# Trypanosoma cruzi Tc00.1047053507529.50 (Uncharacterized protein) [Q4D234]

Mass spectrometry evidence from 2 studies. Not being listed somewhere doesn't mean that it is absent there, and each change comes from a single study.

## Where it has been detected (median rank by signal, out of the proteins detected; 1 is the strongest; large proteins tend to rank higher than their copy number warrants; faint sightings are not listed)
- epimastigotes  #400 of 7500 (1 study)
- amastigotes  #410 of 4700 (1 study)
- trypomastigotes  #440 of 3400 (1 study)
- cultured cells  #440 of 1900 (1 study)
- cultured cells  #690 of 1900 (1 study)